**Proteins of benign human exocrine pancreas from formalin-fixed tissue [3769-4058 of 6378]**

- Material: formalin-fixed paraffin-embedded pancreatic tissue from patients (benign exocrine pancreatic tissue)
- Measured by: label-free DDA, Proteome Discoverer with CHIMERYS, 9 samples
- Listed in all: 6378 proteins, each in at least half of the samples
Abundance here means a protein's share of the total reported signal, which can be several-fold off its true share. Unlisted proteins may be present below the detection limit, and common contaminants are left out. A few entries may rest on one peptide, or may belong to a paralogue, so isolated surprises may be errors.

3769. Lys-63-specific deubiquitinase BRCC36 (BRCC3); 8.7 ppm
3770. LETM1 domain-containing protein 1 (LETMD1); 8.7 ppm
3771. Dephospho-CoA kinase domain-containing protein (DCAKD); 8.7 ppm
3772. 1-acyl-sn-glycerol-3-phosphate acyltransferase alpha (AGPAT1); 8.7 ppm
3773. Semaphorin-4C (SEMA4C); 8.7 ppm
3774. Acylphosphatase-2 (ACYP2); 8.7 ppm
3775. Protein argonaute-3 (AGO3); 8.7 ppm
3776. V-type proton ATPase 116 kDa subunit a 3 (TCIRG1); 8.7 ppm
3777. Parafibromin (CDC73); 8.7 ppm
3778. Solute carrier family 12 member 2 (SLC12A2); 8.6 ppm
3779. Nuclear receptor-binding protein (NRBP1); 8.6 ppm
3780. Arfaptin-2 (ARFIP2); 8.6 ppm
3781. Dual specificity mitogen-activated protein kinase kinase 4 (MAP2K4); 8.6 ppm
3782. Cathepsin F (CTSF); 8.6 ppm
3783. Lysine-specific demethylase PHF2 (PHF2); 8.6 ppm
3784. DNA repair protein complementing XP-C cells (XPC); 8.6 ppm
3785. Spermatogenesis-associated protein 20 (SPATA20); 8.6 ppm
3786. SHC-transforming protein 1 (SHC1); 8.6 ppm
3787. Endonuclease domain-containing 1 protein (ENDOD1); 8.6 ppm
3788. CCR4-NOT transcription complex subunit 3 (CNOT3); 8.6 ppm
3789. WD repeat-containing protein 19 (WDR19); 8.6 ppm
3790. Negative elongation factor B (NELFB); 8.6 ppm
3791. Large ribosomal subunit protein bL27m (MRPL27); 8.6 ppm
3792. cGMP-dependent 3',5'-cyclic phosphodiesterase (PDE2A); 8.6 ppm
3793. Eukaryotic peptide chain release factor GTP-binding subunit ERF3B (GSPT2); 8.6 ppm
3794. Nectin-1 (NECTIN1); 8.6 ppm
3795. Probable E3 ubiquitin-protein ligase IRF2BPL (IRF2BPL); 8.6 ppm
3796. Neuroplastin (NPTN); 8.6 ppm
3797. Fibulin-5 (FBLN5); 8.6 ppm
3798. Focal adhesion kinase 1 (PTK2); 8.6 ppm
3799. Mitochondrial intermediate peptidase (MIPEP); 8.5 ppm
3800. Small ribosomal subunit protein uS12m (MRPS12); 8.5 ppm
3801. Guanylate cyclase soluble subunit alpha-1 (GUCY1A1); 8.5 ppm
3802. Core-binding factor subunit beta (CBFB); 8.5 ppm
3803. Cullin-9 (CUL9); 8.5 ppm
3804. Alpha-2-macroglobulin-like protein 1 (A2ML1); 8.5 ppm
3805. Long-chain fatty acid transport protein 3 (SLC27A3); 8.5 ppm
3806. Probable arginine--tRNA ligase, mitochondrial (RARS2); 8.5 ppm
3807. Ubiquitin-protein ligase E3A (UBE3A); 8.5 ppm
3808. Protein NDRG3 (NDRG3); 8.5 ppm
3809. Histone-lysine N-methyltransferase SETMAR (SETMAR); 8.5 ppm
3810. Sodium/calcium exchanger 2 (SLC8A2); 8.4 ppm
3811. Syntaxin-16 (STX16); 8.4 ppm
3812. Solute carrier family 67 member A1 (SLC67A1); 8.4 ppm
3813. Tyrosine-protein kinase CSK (CSK); 8.4 ppm
3814. Small integral membrane protein 20 (SMIM20); 8.4 ppm
3815. Prenylated Rab acceptor protein 1 (RABAC1); 8.4 ppm
3816. GTP-binding protein Di-Ras1 (DIRAS1); 8.4 ppm
3817. Polymeric immunoglobulin receptor (PIGR); 8.4 ppm
3818. Hsp70-binding protein 1 (HSPBP1); 8.4 ppm
3819. pre-mRNA 3' end processing protein WDR33 (WDR33); 8.4 ppm
3820. Replication protein A 14 kDa subunit (RPA3); 8.4 ppm
3821. Protein-lysine N-trimethyltransferase SMYD5 (SMYD5); 8.3 ppm
3822. Angiogenin (ANG); 8.3 ppm
3823. UDP-N-acetylglucosamine transferase subunit ALG14 (ALG14); 8.3 ppm
3824. 2'-5'-oligoadenylate synthase 2 (OAS2); 8.3 ppm
3825. Guanylate-binding protein 1 (GBP1); 8.3 ppm
3826. Amyloid beta precursor like protein 2 (APLP2); 8.3 ppm
3827. La-related protein 4B (LARP4B); 8.3 ppm
3828. Ribonucleoside-diphosphate reductase subunit M2 (RRM2); 8.3 ppm
3829. Endoplasmic reticulum junction formation protein lunapark (LNPK); 8.3 ppm
3830. BRISC complex subunit Abraxas 2 (ABRAXAS2); 8.3 ppm
3831. Protein-arginine deiminase type-4 (PADI4); 8.3 ppm
3832. BPTF-associated chromatin complex component 1 (BACC1); 8.3 ppm
3833. Immunoglobulin heavy variable 4-28 (IGHV4-28); 8.3 ppm
3834. 3-ketodihydrosphingosine reductase (KDSR); 8.3 ppm
3835. Vacuolar protein sorting-associated protein 33B (VPS33B); 8.3 ppm
3836. Sequestosome-1 (SQSTM1); 8.2 ppm
3837. WD repeat-containing protein 5 (WDR5); 8.2 ppm
3838. Protein JTB (JTB); 8.2 ppm
3839. Glucose-6-phosphate exchanger SLC37A4 (SLC37A4); 8.2 ppm
3840. Kanadaptin (SLC4A1AP); 8.2 ppm
3841. Ethanolamine-phosphate cytidylyltransferase (PCYT2); 8.2 ppm
3842. Protein LRATD2 (LRATD2); 8.2 ppm
3843. Transforming growth factor-beta receptor-associated protein 1 (TGFBRAP1); 8.2 ppm
3844. Protein S100-B (S100B); 8.2 ppm
3845. Spondin-1 (SPON1); 8.2 ppm
3846. F-box only protein 7 (FBXO7); 8.2 ppm
3847. Activating signal cointegrator 1 (TRIP4); 8.2 ppm
3848. TBC1 domain family member 13 (TBC1D13); 8.2 ppm
3849. Thrombospondin-2 (THBS2); 8.2 ppm
3850. Transcription elongation factor SPT4 (SUPT4H1); 8.2 ppm
3851. Cytochrome P450 3A5 (CYP3A5); 8.2 ppm
3852. Resistin (RETN); 8.2 ppm
3853. Complement factor D (CFD); 8.2 ppm
3854. Receptor-type tyrosine-protein phosphatase kappa (PTPRK); 8.2 ppm
3855. Probable glutathione peroxidase 8 (GPX8); 8.2 ppm
3856. Nuclear transcription factor Y subunit beta (NFYB); 8.1 ppm
3857. Long-chain-fatty-acid--CoA ligase 5 (ACSL5); 8.1 ppm
3858. F-box/LRR-repeat protein 8 (FBXL8); 8.1 ppm
3859. Peroxisomal membrane protein PEX14 (PEX14); 8.1 ppm
3860. Serine/threonine-protein kinase 10 (STK10); 8.1 ppm
3861. Protein YIPF3 (YIPF3); 8.1 ppm
3862. 1-phosphatidylinositol 4,5-bisphosphate phosphodiesterase delta-1 (PLCD1); 8.1 ppm
3863. Galectin-7 (LGALS7); 8.1 ppm
3864. 6-pyruvoyl tetrahydrobiopterin synthase (PTS); 8.1 ppm
3865. Protein arginine methyltransferase NDUFAF7, mitochondrial (NDUFAF7); 8.1 ppm
3866. Ceramide transfer protein (CERT1); 8.1 ppm
3867. Protein HTATIP2 (HTATIP2); 8.1 ppm
3868. 14-3-3 protein sigma (SFN); 8 ppm
3869. Serine/threonine-protein kinase TAO3 (TAOK3); 8 ppm
3870. Dol-P-Man:Man(5)GlcNAc(2)-PP-Dol alpha-1,3-mannosyltransferase (ALG3); 8 ppm
3871. Band 4.1-like protein 4B (EPB41L4B); 8 ppm
3872. Beta-adrenergic receptor kinase 1 (GRK2); 8 ppm
3873. Tissue-type plasminogen activator (PLAT); 8 ppm
3874. Nucleotidyltransferase MB21D2 (MB21D2); 8 ppm
3875. Esterase OVCA2 (OVCA2); 8 ppm
3876. Transformation/transcription domain-associated protein (TRRAP); 8 ppm
3877. Cofilin-2 (CFL2); 8 ppm
3878. Fatty-acid amide hydrolase 1 (FAAH); 8 ppm
3879. RNA-binding protein PNO1 (PNO1); 8 ppm
3880. Mitotic interactor and substrate of PLK1 (MISP); 8 ppm
3881. Large ribosomal subunit protein mL39 (MRPL39); 7.9 ppm
3882. Voltage-dependent calcium channel subunit alpha-2/delta-2 (CACNA2D2); 7.9 ppm
3883. Ran-binding protein 6 (RANBP6); 7.9 ppm
3884. Sorting nexin-17 (SNX17); 7.9 ppm
3885. Peptide deformylase, mitochondrial (PDF); 7.9 ppm
3886. Annexin A8 (ANXA8); 7.9 ppm
3887. Protein BUD31 homolog (BUD31); 7.9 ppm
3888. Glutamyl aminopeptidase (ENPEP); 7.9 ppm
3889. Reticulocalbin-3 (RCN3); 7.9 ppm
3890. Sterol O-acyltransferase 1 (SOAT1); 7.9 ppm
3891. Protein CASP (CUX1); 7.9 ppm
3892. Pleckstrin homology domain-containing family H member 1 (PLEKHH1); 7.9 ppm
3893. RNA polymerase-associated protein RTF1 homolog (RTF1); 7.9 ppm
3894. Tandem C2 domains nuclear protein (TC2N); 7.9 ppm
3895. Transmembrane and coiled-coil domain protein 3 (TMCC3); 7.9 ppm
3896. Vesicle transport protein SFT2C (SFT2D3); 7.9 ppm
3897. Acetoacetyl-CoA synthetase (AACS); 7.9 ppm
3898. Inactive phospholipase C-like protein 2 (PLCL2); 7.9 ppm
3899. Proton-coupled zinc antiporter SLC30A9, mitochondrial (SLC30A9); 7.9 ppm
3900. Caspase-1 (CASP1); 7.9 ppm
3901. Nardilysin (NRDC); 7.9 ppm
3902. Small ribosomal subunit protein mS26 (MRPS26); 7.8 ppm
3903. A-kinase anchor protein 9 (AKAP9); 7.8 ppm
3904. Serine/threonine-protein phosphatase 2A 55 kDa regulatory subunit B delta isoform (PPP2R2D); 7.8 ppm
3905. Mitochondrial adenyl nucleotide antiporter SLC25A25 (SLC25A25); 7.8 ppm
3906. Interferon-induced protein with tetratricopeptide repeats 5 (IFIT5); 7.8 ppm
3907. Methylthioribulose-1-phosphate dehydratase (APIP); 7.8 ppm
3908. Decreased expression in renal and prostate cancer protein (DERPC); 7.8 ppm
3909. NAD-dependent protein deacylase sirtuin-5, mitochondrial (SIRT5); 7.8 ppm
3910. Ubiquitin-conjugating enzyme E2 R2 (UBE2R2); 7.8 ppm
3911. Brain acid soluble protein 1 (BASP1); 7.8 ppm
3912. Dedicator of cytokinesis protein 7 (DOCK7); 7.8 ppm
3913. Nuclear autoantigen Sp-100 (SP100); 7.8 ppm
3914. Auxilin (DNAJC6); 7.8 ppm
3915. Threonine--tRNA ligase, mitochondrial (TARS2); 7.8 ppm
3916. Serine/threonine-protein kinase WNK2 (WNK2); 7.8 ppm
3917. E3 ubiquitin-protein ligase NEDD4-like (NEDD4L); 7.8 ppm
3918. Platelet-derived growth factor receptor beta (PDGFRB); 7.8 ppm
3919. Reticulocalbin-2 (RCN2); 7.8 ppm
3920. E3 ubiquitin-protein ligase KCMF1 (KCMF1); 7.8 ppm
3921. Growth factor receptor-bound protein 10 (GRB10); 7.7 ppm
3922. Perilipin-4 (PLIN4); 7.7 ppm
3923. Phosphatidylinositol-3,5-bisphosphate 3-phosphatase MTMR6 (MTMR6); 7.7 ppm
3924. Ribosomal RNA small subunit methyltransferase NEP1 (EMG1); 7.7 ppm
3925. Calcium-independent phospholipase A2-gamma (PNPLA8); 7.7 ppm
3926. Nurim (NRM); 7.7 ppm
3927. Uveal autoantigen with coiled-coil domains and ankyrin repeats (UACA); 7.7 ppm
3928. Neural cell adhesion molecule 1 (NCAM1); 7.7 ppm
3929. B box and SPRY domain-containing protein (BSPRY); 7.7 ppm
3930. Aldo-keto reductase family 1 member B10 (AKR1B10); 7.7 ppm
3931. COMM domain-containing protein 5 (COMMD5); 7.7 ppm
3932. Acireductone dioxygenase (ADI1); 7.7 ppm
3933. Peroxisomal 2,4-dienoyl-CoA reductase [(3E)-enoyl-CoA-producing] (DECR2); 7.7 ppm
3934. Protein EFR3 homolog A (EFR3A); 7.7 ppm
3935. Charged multivesicular body protein 5 (CHMP5); 7.7 ppm
3936. Autophagy-related protein 2 homolog B (ATG2B); 7.6 ppm
3937. Caspase recruitment domain-containing protein 19 (CARD19); 7.6 ppm
3938. Synaptogyrin-1 (SYNGR1); 7.6 ppm
3939. Macrophage mannose receptor 1 (MRC1); 7.6 ppm
3940. Uncharacterized aarF domain-containing protein kinase 5 (ADCK5); 7.6 ppm
3941. Bifunctional arginine demethylase and lysyl-hydroxylase JMJD6 (JMJD6); 7.6 ppm
3942. POU domain, class 2, transcription factor 1 (POU2F1); 7.6 ppm
3943. Protein Dr1 (DR1); 7.6 ppm
3944. 5-phosphohydroxy-L-lysine phospho-lyase (PHYKPL); 7.6 ppm
3945. Septin-5 (SEPTIN5); 7.6 ppm
3946. Pre-mRNA-splicing factor ATP-dependent RNA helicase PRP16 (DHX38); 7.6 ppm
3947. N(6)-adenosine-methyltransferase catalytic subunit METTL3 (METTL3); 7.6 ppm
3948. Hydroxyacid-oxoacid transhydrogenase, mitochondrial (ADHFE1); 7.6 ppm
3949. COMM domain-containing protein 4 (COMMD4); 7.6 ppm
3950. Transmembrane protein 70, mitochondrial (TMEM70); 7.6 ppm
3951. Guanine nucleotide-binding protein subunit beta-4 (GNB4); 7.6 ppm
3952. Telomeric repeat-binding factor 2 (TERF2); 7.6 ppm
3953. Ribosomal protein S6 kinase alpha-1 (RPS6KA1); 7.6 ppm
3954. Myocardin-related transcription factor B (MRTFB); 7.5 ppm
3955. TBC1 domain family member 20 (TBC1D20); 7.5 ppm
3956. LYR motif-containing protein 4 (LYRM4); 7.5 ppm
3957. Lariat debranching enzyme (DBR1); 7.5 ppm
3958. Protein BRICK1 (BRK1); 7.5 ppm
3959. Short coiled-coil protein (SCOC); 7.5 ppm
3960. Mitochondrial import receptor subunit TOM22 homolog (TOMM22); 7.5 ppm
3961. Cdc42 effector protein 4 (CDC42EP4); 7.5 ppm
3962. Neutrophil collagenase (MMP8); 7.5 ppm
3963. Protein HEXIM1 (HEXIM1); 7.5 ppm
3964. Myeloid cell nuclear differentiation antigen (MNDA); 7.5 ppm
3965. Ubiquitin-conjugating enzyme E2 J1 (UBE2J1); 7.5 ppm
3966. Vasorin (VASN); 7.5 ppm
3967. ELMO domain-containing protein 2 (ELMOD2); 7.5 ppm
3968. WD repeat and FYVE domain-containing protein 1 (WDFY1); 7.5 ppm
3969. Frataxin, mitochondrial (FXN); 7.5 ppm
3970. Protein PRRC2A (PRRC2A); 7.4 ppm
3971. U2 small nuclear ribonucleoprotein B'' (SNRPB2); 7.4 ppm
3972. Immunoglobulin heavy variable 3-23 (IGHV3-23); 7.4 ppm
3973. Kunitz-type protease inhibitor 2 (SPINT2); 7.4 ppm
3974. Putative inactive carboxylesterase 4 (CES1P1); 7.4 ppm
3975. tRNA (guanine(26)-N(2))-dimethyltransferase (TRMT1); 7.4 ppm
3976. Prothymosin alpha (PTMA); 7.4 ppm
3977. TBC domain-containing protein kinase-like protein (TBCK); 7.4 ppm
3978. Heat shock 70 kDa protein 12B (HSPA12B); 7.4 ppm
3979. Adenylyl cyclase-associated protein 2 (CAP2); 7.4 ppm
3980. Crooked neck-like protein 1 (CRNKL1); 7.4 ppm
3981. Gem-associated protein 5 (GEMIN5); 7.4 ppm
3982. Replication factor C subunit 3 (RFC3); 7.4 ppm
3983. Torsin-1A-interacting protein 2 (TOR1AIP2); 7.4 ppm
3984. Selenoprotein P (SELENOP); 7.3 ppm
3985. Peptide-N(4)-(N-acetyl-beta-glucosaminyl)asparagine amidase (NGLY1); 7.3 ppm
3986. Ena/VASP-like protein (EVL); 7.3 ppm
3987. Serine/threonine-protein phosphatase PP1-gamma catalytic subunit (PPP1CC); 7.3 ppm
3988. Mediator of RNA polymerase II transcription subunit 1 (MED1); 7.3 ppm
3989. Guanylate-binding protein 2 (GBP2); 7.3 ppm
3990. E3 ubiquitin-protein ligase RING2 (RNF2); 7.3 ppm
3991. Iron-sulfur clusters transporter ABCB7, mitochondrial (ABCB7); 7.3 ppm
3992. Sodium/glucose cotransporter 1 (SLC5A1); 7.3 ppm
3993. GPI ethanolamine phosphate transferase 3, catalytic subunit (PIGO); 7.3 ppm
3994. WD repeat-containing protein 47 (WDR47); 7.3 ppm
3995. Dihydroxyacetone phosphate acyltransferase (GNPAT); 7.3 ppm
3996. PDZ domain-containing protein 11 (PDZD11); 7.3 ppm
3997. Sphingomyelin phosphodiesterase 4 (SMPD4); 7.3 ppm
3998. Acidic leucine-rich nuclear phosphoprotein 32 family member E (ANP32E); 7.3 ppm
3999. Acidic fibroblast growth factor intracellular-binding protein (FIBP); 7.3 ppm
4000. Glutathione hydrolase 7 (GGT7); 7.3 ppm
4001. 3-oxoacyl-[acyl-carrier-protein] synthase, mitochondrial (OXSM); 7.3 ppm
4002. PRKC apoptosis WT1 regulator protein (PAWR); 7.3 ppm
4003. Cytoplasmic dynein 2 heavy chain 1 (DYNC2H1); 7.3 ppm
4004. Exosome complex exonuclease RRP44 (DIS3); 7.2 ppm
4005. Nuclear receptor subfamily 0 group B member 1 (NR0B1); 7.2 ppm
4006. SH2 domain-containing protein 4A (SH2D4A); 7.2 ppm
4007. NF-X1-type zinc finger protein NFXL1 (NFXL1); 7.2 ppm
4008. Chromobox protein homolog 1 (CBX1); 7.2 ppm
4009. Sorting nexin-8 (SNX8); 7.2 ppm
4010. Mitofusin-1 (MFN1); 7.2 ppm
4011. Lymphocyte-specific protein 1 (LSP1); 7.2 ppm
4012. Interleukin-1 receptor-associated kinase 4 (IRAK4); 7.2 ppm
4013. Tropomodulin-2 (TMOD2); 7.2 ppm
4014. Exosome complex component RRP45 (EXOSC9); 7.2 ppm
4015. TBC1 domain family member 23 (TBC1D23); 7.2 ppm
4016. AP-1 complex subunit sigma-2 (AP1S2); 7.2 ppm
4017. DNA-directed RNA polymerase II subunit RPB4 (POLR2D); 7.2 ppm
4018. Insulin-like growth factor-binding protein 4 (IGFBP4); 7.2 ppm
4019. Lysosomal acid lipase/cholesteryl ester hydrolase (LIPA); 7.2 ppm
4020. Nuclear inhibitor of protein phosphatase 1 (PPP1R8); 7.1 ppm
4021. Serine-protein kinase ATM (ATM); 7.1 ppm
4022. Synapse-associated protein 1 (SYAP1); 7.1 ppm
4023. Transforming acidic coiled-coil-containing protein 1 (TACC1); 7.1 ppm
4024. Inter-alpha-trypsin inhibitor heavy chain H3 (ITIH3); 7.1 ppm
4025. Retinoid-inducible serine carboxypeptidase (SCPEP1); 7.1 ppm
4026. Protein bicaudal D homolog 2 (BICD2); 7.1 ppm
4027. Acetyl-CoA carboxylase 2 (ACACB); 7.1 ppm
4028. BCL2/adenovirus E1B 19 kDa protein-interacting protein 3-like (BNIP3L); 7.1 ppm
4029. Adipogenesis regulatory factor (ADIRF); 7.1 ppm
4030. [Pyruvate dehydrogenase (acetyl-transferring)] kinase isozyme 2, mitochondrial (PDK2); 7.1 ppm
4031. ATP-dependent RNA helicase DDX18 (DDX18); 7.1 ppm
4032. Synaptosomal-associated protein 29 (SNAP29); 7.1 ppm
4033. Negative elongation factor C/D (NELFCD); 7.1 ppm
4034. dCTP pyrophosphatase 1 (DCTPP1); 7.1 ppm
4035. Peptidyl-prolyl cis-trans isomerase-like 4 (PPIL4); 7.1 ppm
4036. Myomegalin (PDE4DIP); 7.1 ppm
4037. Centrosomal protein of 41 kDa (CEP41); 7.1 ppm
4038. Scinderin (SCIN); 7.1 ppm
4039. Ergosterol biosynthetic protein 28 homolog (ERG28); 7.1 ppm
4040. Nucleoporin Nup43 (NUP43); 7.1 ppm
4041. Vacuolar protein sorting-associated protein 8 homolog (VPS8); 7.1 ppm
4042. Steroid receptor RNA activator 1 (SRA1); 7.1 ppm
4043. GTP-binding protein 8 (GTPBP8); 7 ppm
4044. Large ribosomal subunit protein mL63 (MRPL57); 7 ppm
4045. Macrosialin (CD68); 7 ppm
4046. Exosome complex component RRP42 (EXOSC7); 7 ppm
4047. F-box-like/WD repeat-containing protein TBL1XR1 (TBL1XR1); 7 ppm
4048. SLC35A4 upstream open reading frame protein (SLC35A4); 7 ppm
4049. CLIP-associating protein 2 (CLASP2); 7 ppm
4050. 3'-5' RNA helicase YTHDC2 (YTHDC2); 7 ppm
4051. Uridine diphosphate glucose pyrophosphatase NUDT14 (NUDT14); 7 ppm
4052. Protein ZNRD2 (ZNRD2); 7 ppm
4053. Prolyl 4-hydroxylase subunit alpha-2 (P4HA2); 7 ppm
4054. 2'-5'-oligoadenylate synthase 1 (OAS1); 7 ppm
4055. Interferon regulatory factor 3 (IRF3); 7 ppm
4056. Stromal cell-derived factor 1 (CXCL12); 7 ppm
4057. Immunoglobulin lambda variable 3-10 (IGLV3-10); 7 ppm
4058. BOS complex subunit NOMO1 (NOMO1); 6.9 ppm